**EGFP-SEPT6 interactors in human HEK293T cells co-expressing active Vibrio RID**

Human HEK293T cells were co-transfected with EGFP-tagged septin-6 and the active Rho inactivation domain (RID) of the Vibrio MARTX toxin. The tagged septin was then pulled down with anti-EGFP nanobody beads and compared with pull-downs from control cells given vectors without the inserts. RID is a lysine fatty-acyltransferase that modifies Rho GTPases and several septins, including SEPT6, on C-terminal lysines. The question is whether this modification changes which septins associate with SEPT6.

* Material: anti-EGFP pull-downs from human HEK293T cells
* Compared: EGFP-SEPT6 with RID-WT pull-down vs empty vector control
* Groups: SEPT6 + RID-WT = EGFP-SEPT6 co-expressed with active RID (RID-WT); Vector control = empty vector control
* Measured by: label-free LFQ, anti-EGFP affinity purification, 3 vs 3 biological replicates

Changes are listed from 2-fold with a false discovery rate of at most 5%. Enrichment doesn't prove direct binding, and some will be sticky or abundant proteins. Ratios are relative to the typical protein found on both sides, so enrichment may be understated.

Of 838 proteins compared, 71 were enriched.

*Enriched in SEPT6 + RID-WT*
* SEPTIN6 – Septin-6 [Q14141] | 1000x, 3/3 agree
* SEPTIN11 – Septin-11 [Q9NVA2] | 330x, 3/3 agree
* SEPTIN7 – Septin-7 [Q16181] | 250x, 3/3 agree
* SEPTIN2 – Septin-2 [Q15019] | 200x, 3/3 agree
* SEPTIN9 – Septin-9 [Q9UHD8] | 180x, 3/3 agree
* IRS4 – Insulin receptor substrate 4 [O14654] | 11x, 3/3 agree
* EMD – Emerin [P50402] | 6.9x, 3/3 agree
* UBA52/RPS27A/UBB/… – Ubiquitin-ribosomal protein eL40 fusion protein [P62987] | 6.3x, 3/3 agree
* HSPA8 – Heat shock cognate 71 kDa protein [P11142] | 5.5x, 3/3 agree
* TUBB6 – Tubulin beta-6 chain [Q9BUF5] | 5.5x, 3/3 agree
* HSPA5 – Endoplasmic reticulum chaperone BiP [P11021] | 4.5x, 3/3 agree
* GCN1 – Stalled ribosome sensor GCN1 [Q92616] | 4.2x, 3/3 agree
* PSMC3 – 26S proteasome regulatory subunit 6A [P17980] | 4.1x, 3/3 agree
* USP7 – Ubiquitin carboxyl-terminal hydrolase 7 [Q93009] | 3.9x, 3/3 agree
* DOCK7 – Dedicator of cytokinesis protein 7 [Q96N67] | 3.9x, 3/3 agree
* ABCD3 – ATP-binding cassette sub-family D member 3 [P28288] | 3.9x, 3/3 agree
* NUP93 – Nuclear pore complex protein Nup93 [Q8N1F7] | 3.7x, 3/3 agree
* DNAJA1 – DnaJ homolog subfamily A member 1 [P31689] | 3.6x, 3/3 agree
* DYNC1H1 – Cytoplasmic dynein 1 heavy chain 1 [Q14204] | 3.6x, 3/3 agree
* HACD3 – Very-long-chain (3R)-3-hydroxyacyl-CoA dehydratase 3 [Q9P035] | 3.2x, 3/3 agree
* VDAC2 – Non-selective voltage-gated ion channel VDAC2 [P45880] | 3.2x, 3/3 agree
* AIFM1 – Apoptosis-inducing factor 1, mitochondrial [O95831] | 3.1x, 3/3 agree
* SLC25A5 – ADP/ATP translocase 2 [P05141] | 3.1x, 3/3 agree
* TUBA1C – Tubulin alpha-1C chain [Q9BQE3] | 3x, 3/3 agree
* HSPA1B/HSPA1A – Heat shock 70 kDa protein 1B [P0DMV9] | 2.8x, 3/3 agree
* SLC25A3 – Solute carrier family 25 member 3 [Q00325] | 2.7x, 3/3 agree
* HNRNPH2 – Heterogeneous nuclear ribonucleoprotein H2 [P55795] | 2.7x, 3/3 agree
* VDAC3 – Non-selective voltage-gated ion channel VDAC3 [Q9Y277] | 2.6x, 3/3 agree
* SLC25A1 – Tricarboxylate transport protein, mitochondrial [P53007] | 2.6x, 3/3 agree
* KCTD12 – BTB/POZ domain-containing protein KCTD12 [Q96CX2] | 2.6x, 3/3 agree
* TUBA1B – Tubulin alpha-1B chain [P68363] | 2.5x, 3/3 agree
* MCM7 – DNA replication licensing factor MCM7 [P33993] | 2.5x, 3/3 agree
* SLC25A6 – ADP/ATP translocase 3 [P12236] | 2.4x, 3/3 agree
* ATAD3A – ATPase family AAA domain-containing protein 3A [Q9NVI7] | 2.4x, 3/3 agree
* SLC25A10 – Mitochondrial dicarboxylate carrier [Q9UBX3] | 2.3x, 3/3 agree
* SLC25A13 – Electrogenic aspartate/glutamate antiporter SLC25A13, mitochondrial [Q9UJS0] | 2.3x, 3/3 agree
* TUBB8 – Tubulin beta-8 chain [Q3ZCM7] | 2.3x, 3/3 agree
* HSD17B12 – Very-long-chain 3-oxoacyl-CoA reductase [Q53GQ0] | 2.3x, 3/3 agree
* TUBB4B – Tubulin beta-4B chain [P68371] | 2.1x, 3/3 agree
* NONO – Non-POU domain-containing octamer-binding protein [Q15233] | 2.1x, 3/3 agree
* TUBB4A – Tubulin beta-4A chain [P04350] | 2.1x, 3/3 agree
* SLC16A1 – Monocarboxylate transporter 1 [P53985] | 2.1x, 3/3 agree
* TIMM50 – Mitochondrial import inner membrane translocase subunit TIM50 [Q3ZCQ8] | 2.1x, 3/3 agree
* ATP5F1C – ATP synthase F(1) complex subunit gamma, mitochondrial [P36542] | 2.1x, 3/3 agree
* SEC61A1 – Protein transport protein Sec61 subunit alpha isoform 1 [P61619] | 2x, 3/3 agree
* ATP2A2 – Sarcoplasmic/endoplasmic reticulum calcium ATPase 2 [P16615] | 2x, 3/3 agree
* CCT2 – T-complex protein 1 subunit beta [P78371] | 2x, 3/3 agree

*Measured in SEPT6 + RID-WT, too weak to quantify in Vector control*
* CPSF2 – Cleavage and polyadenylation specificity factor subunit 2 [Q9P2I0] | 3/3 replicates
* TGFBRAP1 – Transforming growth factor-beta receptor-associated protein 1 [Q8WUH2] | 3/3 replicates
* SEPTIN8 – Septin-8 [Q92599] | 3/3 replicates
* TRIM32 – E3 ubiquitin-protein ligase TRIM32 [Q13049] | 3/3 replicates
* SEPTIN10 – Septin-10 [Q9P0V9] | 3/3 replicates
* SEPTIN3 – Neuronal-specific septin-3 [Q9UH03] | 3/3 replicates
* RO60 – RNA-binding protein RO60 [P10155] | 3/3 replicates
* BAG2 – BAG family molecular chaperone regulator 2 [O95816] | 3/3 replicates
* FAF2 – FAS-associated factor 2 [Q96CS3] | 3/3 replicates
* CDKL5 – Cyclin-dependent kinase-like 5 [O76039] | 3/3 replicates
* DNAJA2 – DnaJ homolog subfamily A member 2 [O60884] | 3/3 replicates
* BSG – Basigin [P35613] | 3/3 replicates
* PSMC2 – 26S proteasome regulatory subunit 7 [P35998] | 3/3 replicates
* GLUD1/GLUD2 – Glutamate dehydrogenase 1, mitochondrial [P00367] | 3/3 replicates
* ATP6V1A – V-type proton ATPase catalytic subunit A [P38606] | 3/3 replicates
* BAG6 – Large proline-rich protein BAG6 [P46379] | 3/3 replicates
* COQ8A – Atypical kinase COQ8A, mitochondrial [Q8NI60] | 3/3 replicates
* NSUN6 – tRNA (cytosine(72)-C(5))-methyltransferase NSUN6 [Q8TEA1] | 3/3 replicates
* HAX1 – HCLS1-associated protein X-1 [O00165] | 3/3 replicates
* SUCLA2 – Succinate--CoA ligase [ADP-forming] subunit beta, mitochondrial [Q9P2R7] | 3/3 replicates
* SLC25A12 – Electrogenic aspartate/glutamate antiporter SLC25A12, mitochondrial [O75746] | 3/3 replicates
* GOPC – Golgi-associated PDZ and coiled-coil motif-containing protein [Q9HD26] | 3/3 replicates
* GCDH – Glutaryl-CoA dehydrogenase, mitochondrial [Q92947] | 3/3 replicates
* HLA-C – HLA class I histocompatibility antigen, C alpha chain [P10321] | 3/3 replicates

Despite RID activity, SEPTIN2, SEPTIN7, SEPTIN9 and SEPTIN11 are still strongly enriched with the bait, and SEPTIN3, SEPTIN8 and SEPTIN10 were detected only in the SEPT6 pull-downs. This indicates that the septin hetero-oligomer still co-purifies when its subunits are fatty-acylated. Heat-shock chaperones and mitochondrial membrane carriers such as VDAC2 and SLC25A5 are more modestly enriched and are typical pull-down background.